Day-3 Plasmodium falciparum gametocytes lacking GD1 compared with wild type (1 to 196 of 392)

GD1 is a ZFP36-family RNA-binding protein that holds transcripts needed for gametocyte development in a translationally repressed state. Its level is controlled by the GID/CTLH E3 ubiquitin ligase. Plasmodium falciparum parasites lacking GD1 were induced to form gametocytes in human red blood cells and compared with wild type on day 3 of development.

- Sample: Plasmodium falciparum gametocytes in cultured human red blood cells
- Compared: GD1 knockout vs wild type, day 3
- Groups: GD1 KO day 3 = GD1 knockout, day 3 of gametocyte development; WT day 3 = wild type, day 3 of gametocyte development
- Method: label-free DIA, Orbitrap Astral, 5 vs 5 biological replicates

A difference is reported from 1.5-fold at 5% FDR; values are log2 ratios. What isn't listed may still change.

Of 4287 proteins tested, 138 were higher and 254 lower in “GD1 KO day 3” than in “WT day 3”.

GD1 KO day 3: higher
Syntaxin, Qa-SNARE family (PF3D7_1432000): +1.6, 5/5 agree; Acyl-CoA synthetase (PF3D7_1479000): +1.5, 5/5 agree; Dihydrolipoamide acetyltransferase component of pyruvate dehydrogenase complex (PF3D7_1020800): +1.5, 5/5 agree; Pfmc-2TM Maurer's cleft two transmembrane protein (PF3D7_0601200): +1.4, 5/5 agree; Liver merozoite formation protein, putative (PF3D7_0602300): +1.3, 5/5 agree; Beta-ketoacyl-ACP synthase III (PF3D7_0211400): +1.3, 5/5 agree; MSP7-like protein (PF3D7_1334300): +1.3, 5/5 agree; Asparagine-rich protein, putative (PF3D7_1231800): +1.3, 5/5 agree; Uncharacterized protein (PF3D7_0625500): +1.3, 5/5 agree; Pyruvate dehydrogenase E1 component subunit alpha (PF3D7_1124500): +1.3, 5/5 agree; 3-oxoacyl-[acyl-carrier-protein] reductase (PF3D7_0922900): +1.3, 5/5 agree; RNA-binding protein, putative (PF3D7_1022000): +1.2, 5/5 agree; PF3D7_1411400: +1.2, 5/5 agree; Upregulated in late gametocytes ULG8 (PF3D7_1234700): +1.2, 5/5 agree; Uncharacterized protein (PF3D7_1415600): +1.2, 5/5 agree; Dihydrolipoyl dehydrogenase, apicoplast (PF3D7_0815900): +1.2, 5/5 agree; Rhomboid-like protease (PF3D7_0618600): +1.1, 5/5 agree; K Homology domain-containing protein (PF3D7_1359600): +1.1, 5/5 agree; Ribosomal protein L12, mitochondrial, putative (PF3D7_0212200): +1.1, 5/5 agree; Acetyl-CoA carboxylase (PF3D7_1469600): +1.1, 5/5 agree; Plasmodium RESA N-terminal domain-containing protein (PF3D7_1016600): +1.0, 5/5 agree; SUN domain-containing protein (PF3D7_0521400): +1.0, 5/5 agree.
Major facilitator superfamily domain-containing protein, putative (PF3D7_1440800): +1.0, 5/5 agree; Rad21/Rec8-like protein N-terminal domain-containing protein (PF3D7_1440100): +1.0, 5/5 agree; Uncharacterized protein (PF3D7_0912000): +1.0, 5/5 agree; ATPase, putative (PF3D7_1112600): +1.0, 5/5 agree; Lipoyl synthase, apicoplast (lipA): +1.0, 5/5 agree; MSP7-like protein (PF3D7_1334400): +1.0, 5/5 agree; Plasmodium RESA N-terminal domain-containing protein (PF3D7_1252800): +1.0, 5/5 agree; Zinc finger protein, putative (PF3D7_1019300): +0.9, 5/5 agree; Kinesin-5 (PF3D7_0317500): +0.9, 5/5 agree; Uncharacterized protein (PF3D7_1474200): +0.9, 5/5 agree; Gametocyte development protein 1 (PF3D7_0935400): +0.9, 5/5 agree; Ribosome-recycling factor (PF3D7_0208600): +0.9, 5/5 agree; DNA mismatch repair protein MSH2, putative (PF3D7_1427500): +0.9, 5/5 agree; DnaJ protein, putative (PF3D7_1136800): +0.9, 5/5 agree; Uncharacterized protein (PF3D7_0606300): +0.9, 5/5 agree; Cg7 protein (PF3D7_0709400): +0.9, 5/5 agree; Serine repeat antigen 2 (PF3D7_0207900): +0.9, 5/5 agree; AP2 domain transcription factor, putative (PF3D7_1239200): +0.9, 5/5 agree; Origin recognition complex subunit 5 (ORC5): +0.9, 5/5 agree; Uncharacterized protein (PF3D7_1461700): +0.9, 5/5 agree; Thioredoxin-like protein, putative (PF3D7_0529100): +0.9, 5/5 agree; Cytochrome b5-like heme/steroid binding protein, putative (PF3D7_0918100): +0.9, 5/5 agree.
Mitochondrial inner membrane magnesium transporter MIT1 (MIT1): +0.9, 5/5 agree; Uncharacterized protein (PF3D7_0721100): +0.9, 5/5 agree; RFTS domain-containing protein (PF3D7_1448500): +0.9, 5/5 agree; 1-deoxy-D-xylulose-5-phosphate synthase (PF3D7_1337200): +0.9, 5/5 agree; RING zinc finger protein, putative (PF3D7_0529900): +0.8, 5/5 agree; Ribosomal large subunit pseudouridylate synthase, putative (PF3D7_0521500): +0.8, 5/5 agree; AP2 domain transcription factor AP2-L, putative (PF3D7_0730300): +0.8, 4/5 agree; RNA-binding protein, putative (PF3D7_1139100): +0.8, 5/5 agree; Uncharacterized protein (PF3D7_0214300): +0.8, 5/5 agree; Uncharacterized protein (PF3D7_0710200): +0.8, 5/5 agree; Uncharacterized protein (PF3D7_1224700): +0.8, 5/5 agree; Apicoplast import protein Tic20, putative (PF3D7_1144700): +0.8, 5/5 agree; DNA-(apurinic or apyrimidinic site) lyase (PF3D7_0917100): +0.8, 5/5 agree; Uncharacterized protein (PF3D7_0925100): +0.8, 5/5 agree; Structural maintenance of chromosomes protein 3 homolog (PFD0685c): +0.8, 5/5 agree; Uncharacterized protein (PF3D7_0415700): +0.8, 5/5 agree; Stevor (PF3D7_0425500): +0.8, 5/5 agree; Uncharacterized protein (PF3D7_1456900): +0.8, 5/5 agree; DNA mismatch repair protein (PF3D7_0505500): +0.8, 5/5 agree; Uncharacterized protein (PF3D7_0423000): +0.8, 5/5 agree; Uncharacterized protein (PF3D7_1122500): +0.8, 5/5 agree; DNA-directed RNA polymerase subunit (PF3D7_0509400): +0.8, 5/5 agree.
DNA-(apurinic or apyrimidinic site) endonuclease (APE1): +0.8, 5/5 agree; AP2 domain transcription factor, putative (PF3D7_0613800): +0.8, 5/5 agree; ELM2 domain-containing protein (PF3D7_0108500): +0.8, 5/5 agree; Sporozoite invasion-associated protein 1 (PF3D7_0408600): +0.8, 5/5 agree; Zinc finger protein, putative (PF3D7_0906600): +0.8, 5/5 agree; Enoyl-acyl carrier reductase (PF3D7_0615100): +0.8, 5/5 agree; DNA endonuclease activator Ctp1 C-terminal domain-containing protein (PF3D7_1031300): +0.8, 5/5 agree; peptidyl-tRNA hydrolase (PF3D7_0610500): +0.7, 5/5 agree; CRA domain-containing protein, putative (PF3D7_0830400): +0.7, 5/5 agree; Lysophospholipase, putative (PF3D7_1476800): +0.7, 5/5 agree; Apicoplast ribosomal protein L29, putative (PF3D7_1208000): +0.7, 5/5 agree; Uncharacterized protein (PF3D7_1338700): +0.7, 5/5 agree; Purine nucleoside phosphorylase (PNP): +0.7, 4/5 agree; Fumarate hydratase (PF3D7_0927300): +0.7, 5/5 agree; Mitochondrial distribution and morphology protein 35 (PF3D7_0111900): +0.7, 5/5 agree; Glycerol-3-phosphate dehydrogenase [NAD(+)] (PF3D7_1114800): +0.7, 5/5 agree; Lysine-specific histone demethylase 1, putative (PF3D7_1211600): +0.7, 5/5 agree; Spindle assembly abnormal protein 4, putative (PF3D7_1458500): +0.7, 5/5 agree; Adrenodoxin-type ferredoxin, putative (PF3D7_1214600): +0.7, 5/5 agree; Structural maintenance of chromosomes protein 1, putative (PF3D7_1130700): +0.7, 5/5 agree; Zinc finger protein, putative (PF3D7_1425600): +0.7, 5/5 agree; U3 small nucleolar RNA-associated protein 20 domain-containing protein (PF3D7_1208100): +0.7, 5/5 agree.
DNA helicase (PF3D7_1211700): +0.7, 5/5 agree; RNA helicase (PF3D7_1227100): +0.7, 5/5 agree; Phd finger protein, putative (PF3D7_0310200): +0.7, 5/5 agree; Glutathione peroxidase (PF3D7_1212000): +0.7, 5/5 agree; Exoribonuclease, putative (PF3D7_0909400): +0.7, 5/5 agree; Uncharacterized protein (PF3D7_0315400): +0.7, 5/5 agree; Dipeptidyl aminopeptidase 1 (DPAP1): +0.7, 5/5 agree.

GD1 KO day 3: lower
OST-HTH associated domain protein, putative (PF3D7_1438800): -4.8, 5/5 agree; Zinc finger protein, putative (PF3D7_0927200): -4.3, 5/5 agree; Uncharacterized protein (PF3D7_0801400): -3.9, 5/5 agree; Uncharacterized protein (PF3D7_0309100): -3.1, 5/5 agree; Osmiophilic body protein G377 (PF3D7_1250100): -3.0, 5/5 agree; Perforin-like protein 2 (PF3D7_1216700): -3.0, 4/4 agree; Gamete egress and sporozoite traversal protein, putative (PF3D7_1449000): -2.8, 5/5 agree; PhIL1 interacting protein PIP2 (PF3D7_1431100): -2.7, 5/5 agree.
PhIL1 interacting protein PIP3 (PF3D7_1430800): -2.7, 5/5 agree; Gametocyte surface protein P230 (PFS230): -2.6, 5/5 agree; ABC transporter G family member 2 (PF3D7_1426500): -2.4, 5/5 agree; Stripes inner membrane complex protein, putative (PF3D7_0510300): -2.4, 5/5 agree; Uncharacterized protein (PF3D7_1339000): -2.4, 3/3 agree; Stripes inner membrane complex protein (PF3D7_0907500): -2.1, 5/5 agree; Kelch domain-containing protein, putative (PF3D7_1131600): -2.1, 5/5 agree; Gametocyte surface protein P45/48 (PF45/48): -2.1, 5/5 agree.
TRAP-like protein (PF3D7_0616500): -2.0, 4/4 agree; LCCL domain-containing protein (PF3D7_1451600): -2.0, 5/5 agree; ATP-dependent 6-phosphofructokinase (PF3D7_1128300): -2.0, 4/4 agree; Uncharacterized protein (PF3D7_0313600): -1.9, 5/5 agree; Zinc finger protein, putative (PF3D7_1358600): -1.9, 5/5 agree; Uncharacterized protein (PF3D7_0933100): -1.8, 5/5 agree; Uncharacterized protein (PF3D7_0909100): -1.8, 3/3 agree; Inner membrane complex sub-compartment protein 1 (PF3D7_1011000): -1.8, 5/5 agree.
Uncharacterized protein (PF3D7_0825900): -1.8, 5/5 agree; LCCL domain-containing protein (PF3D7_0109100): -1.7, 5/5 agree; Apicoplast calcium binding protein 1 (PF3D7_1329700): -1.7, 5/5 agree; Uncharacterized protein (PF3D7_1112700): -1.7, 5/5 agree; GPI transamidase component GPI16 (PF3D7_1031900): -1.6, 3/3 agree; Uncharacterized protein (PF3D7_1319000): -1.6, 5/5 agree; Cilia- and flagella-associated protein 251 (PF3D7_0905600): -1.6, 4/4 agree; Uncharacterized protein (PF3D7_1327300): -1.6, 5/5 agree.
Apical exonemal protein (PF3D7_1137200): -1.5, 5/5 agree; LCCL/lectin adhesive-like protein 1 (PF3D7_1407000): -1.5, 5/5 agree; non-specific serine/threonine protein kinase (PF3D7_0719200): -1.5, 5/5 agree; Uncharacterized protein (PF3D7_0521900): -1.5, 5/5 agree; Secreted ookinete protein, putative (PF3D7_0513700): -1.5, 5/5 agree; Microgamete surface protein MiGS, putative (PF3D7_1234400): -1.5, 5/5 agree; Kinesin, putative (PF3D7_1245600): -1.5, 5/5 agree; Uncharacterized protein (PF3D7_0515600): -1.5, 5/5 agree.
PhIL1 interacting protein PIP1 (PF3D7_1355600): -1.4, 5/5 agree; Uncharacterized protein (PF3D7_1108100): -1.4, 5/5 agree; Uncharacterized protein (PF3D7_0608600): -1.4, 5/5 agree; Uncharacterized protein (PF3D7_1336300): -1.4, 4/4 agree; Uncharacterized protein (PF3D7_1423400): -1.4, 5/5 agree; Uncharacterized protein (PF3D7_1118900): -1.4, 5/5 agree; Secreted ookinete protein, putative (PF3D7_0721700): -1.4, 5/5 agree; Rifin (PF3D7_1200200): -1.4, 4/4 agree.
Uncharacterized protein (PF3D7_1116900): -1.3, 3/3 agree; MORN repeat protein, putative (PF3D7_1306500): -1.3, 5/5 agree; Uncharacterized protein (PF3D7_0513000): -1.3, 5/5 agree; Uncharacterized protein (PF3D7_0805100): -1.3, 5/5 agree; Zinc finger protein, putative (PF3D7_0602000): -1.3, 5/5 agree; Uncharacterized protein (PF3D7_1023700): -1.3, 4/4 agree; SUN domain-containing protein, putative (PF3D7_1215100): -1.3, 5/5 agree; Uncharacterized protein (PF3D7_0319800): -1.3, 5/5 agree.
Gametocyte-specific protein (PF3D7_1038400): -1.3, 5/5 agree; Inner membrane complex protein (PF3D7_1345600): -1.3, 5/5 agree; HAD domain ookinete protein, putative (PF3D7_1205200): -1.3, 5/5 agree; Enkurin domain-containing protein, putative (PF3D7_1466600): -1.3, 5/5 agree; Uncharacterized protein (PF3D7_0630400): -1.2, 5/5 agree; E1-E2 ATPase, putative (PF3D7_1348800): -1.2, 5/5 agree; RuvB-like helicase (PF3D7_0809700): -1.2, 5/5 agree; Sperm-specific protein Don juan (PF3D7_1413200): -1.2, 5/5 agree.
WD repeat-containing protein (PF3D7_0216500): -1.2, 5/5 agree; Dipeptidyl peptidase 1 (PF3D7_1247800): -1.2, 3/3 agree; Photosensitized INA-labeled protein PHIL1 (PF3D7_0109000): -1.2, 5/5 agree; 3'-5' exonuclease (PF3D7_0105900): -1.2, 5/5 agree; RNA helicase (PF3D7_0320800): -1.2, 5/5 agree; Zinc finger protein, putative (PF3D7_0522900): -1.2, 5/5 agree; Uncharacterized protein (PF3D7_0820300): -1.2, 5/5 agree; RNA-binding protein, putative (PF3D7_0414500): -1.2, 5/5 agree.
Uncharacterized protein (PF3D7_1248400): -1.1, 5/5 agree; Microtubule-associated protein RP/EB family, putative (PF3D7_0307300): -1.1, 5/5 agree; Uncharacterized protein (PF3D7_0112900): -1.1, 4/4 agree; CCR4-NOT transcription complex subunit 1, putative (PF3D7_1103800): -1.1, 5/5 agree; Uncharacterized protein (PF3D7_1462600): -1.1, 4/4 agree; Subtilisin-like protease 3 (SUB3): -1.1, 4/4 agree; Uncharacterized protein (PF3D7_1471600): -1.1, 5/5 agree; Tyrosine kinase-like protein (PF3D7_1121300): -1.1, 5/5 agree.
Uncharacterized protein (PF3D7_1416600): -1.1, 5/5 agree; Serine/threonine protein kinase, putative (PF3D7_1441300): -1.1, 5/5 agree; ATP synthase subunit delta, mitochondrial, putative (PF3D7_1147700): -1.0, 5/5 agree; Subpellicular microtubule protein 2, putative (PF3D7_1230300): -1.0, 5/5 agree; RING-type domain-containing protein (PF3D7_1345000): -1.0, 2/2 agree; EGF-like domain-containing protein (PF3D7_0918400): -1.0, 5/5 agree; Alpha/beta hydrolase, putative (PF3D7_1410100): -1.0, 5/5 agree; TOG domain-containing protein (PF3D7_1231300): -1.0, 5/5 agree.
Integral membrane protein GPR180, putative (PF3D7_1213500): -1.0, 5/5 agree; Uncharacterized protein (PF3D7_1416400): -1.0, 4/4 agree; DNA mismatch repair protein MSH2, putative (PF3D7_0706700): -1.0, 5/5 agree; Uncharacterized protein (PF3D7_0419000): -1.0, 3/3 agree; Early transcribed membrane protein 10.3 (PF3D7_1016900): -1.0, 5/5 agree; Plasmepsin 8 (PF3D7_1465600): -1.0, 3/3 agree; Uncharacterized protein (PF3D7_0924600): -1.0, 5/5 agree.

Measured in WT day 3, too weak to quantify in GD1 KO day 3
Calmodulin binding protein (PF3D7_1110800): 5/5 replicates; Dynein light chain roadblock (PF3D7_1020100): 5/5 replicates; Cytoplasmic dynein intermediate chain, putative (PF3D7_1020300): 5/5 replicates; PIH1 domain-containing protein, putative (PF3D7_0931700): 5/5 replicates; Major facilitator superfamily-related transporter, putative (PF3D7_0104700): 4/5 replicates; WD repeat-containing protein, putative (PF3D7_1212300): 4/5 replicates.

The most reduced proteins in the knockout are gametocyte and gamete proteins, including P230, P45/48, G377, perforin-like protein 2, PIP2 and PIP3. Two dynein components were detected only in wild type. Higher proteins include apicoplast fatty acid synthesis and lipoylation enzymes (beta-ketoacyl-ACP synthase III, 3-oxoacyl-ACP reductase, acetyl-CoA carboxylase, pyruvate dehydrogenase subunits, lipoyl synthase), which suggests a metabolic shift.